**ftsZ – Cell division protein FtsZ in Pseudomonas aeruginosa**

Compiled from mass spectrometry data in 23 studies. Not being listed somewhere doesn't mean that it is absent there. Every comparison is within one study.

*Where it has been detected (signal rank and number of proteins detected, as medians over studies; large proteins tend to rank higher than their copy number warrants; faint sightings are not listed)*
- cultured cells: #310 of 2700 (16 studies, middle half 220 to 550)
- cultured cells (Pseudomonas aeruginosa with Pseudomonas phage phiKZ): #370 of 3000 (2 studies, 170 to 570)
- cultured cells (Pseudomonas aeruginosa with Pseudomonas phage WCHPA-P1): #530 of 3400 (1 study)
- intracellular in epithelial cells (Pseudomonas aeruginosa with Homo sapiens): #1600 of 4200 (1 study)

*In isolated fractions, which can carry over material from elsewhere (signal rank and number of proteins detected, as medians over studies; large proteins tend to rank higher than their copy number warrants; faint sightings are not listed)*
- cultured cells, cell surface: #59 of 930 (1 study)
- cultured cells, soluble fraction: #190 of 2200 (1 study)
- cultured cells, membranes: #420 of 3600 (1 study)
- cultured cells, polyphosphate granule-enriched pellet: #190 of 720 (1 study)
- cultured cells, extracellular vesicles: #320 of 1200 (1 study)

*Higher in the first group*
- nutrient-replete growth vs 48 h nitrogen starvation [Pseudomonas aeruginosa UCBPP-PA14 cells in MOPS minimal medium]: 9.4x (n=4)

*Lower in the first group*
- oxaborole-resistant mutant 5 vs wild type [Pseudomonas aeruginosa cultured in LB medium to early stationary phase]: 1.6x (n=4)
- 60 min vs 0 min after spectinomycin, in wild type [Pseudomonas aeruginosa PAO1 cells grown in LB]: 1.4x (n=3)